MFSD6 (Major facilitator superfamily domain-containing protein 6), Sus scrofa

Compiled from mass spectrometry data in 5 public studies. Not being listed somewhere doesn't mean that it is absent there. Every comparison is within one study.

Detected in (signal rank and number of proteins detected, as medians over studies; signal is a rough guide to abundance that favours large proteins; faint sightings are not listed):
• caudate nucleus	#2700 of 5100 (1 study)
• pancreatic ductal organoids	#3600 of 8300 (1 study)
• endometrium	#3300 of 5100 (1 study)
• anterior pituitary cells	#4400 of 6400 (1 study)

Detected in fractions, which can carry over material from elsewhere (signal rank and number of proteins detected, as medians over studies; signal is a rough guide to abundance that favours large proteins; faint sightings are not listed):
• gastric parietal cells, tubulovesicles	#630 of 2400 (1 study)